## Large ribosomal subunit protein uL15 (rplO), Yersinia pestis

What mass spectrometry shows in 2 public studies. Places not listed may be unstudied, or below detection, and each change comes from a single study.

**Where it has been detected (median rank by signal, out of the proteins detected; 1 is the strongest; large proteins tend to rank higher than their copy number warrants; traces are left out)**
cultured cells: #15 of 1600 (1 study)
flea proventriculus (Yersinia pestis with Xenopsylla cheopis): #210 of 1300 (1 study)

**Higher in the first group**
Yersinia pestis KIM10+ grown in LB broth at 37 °C to mid-exponential phase; hdfR deletion vs wild type, grown at 37 °C: 4.3x (n=5)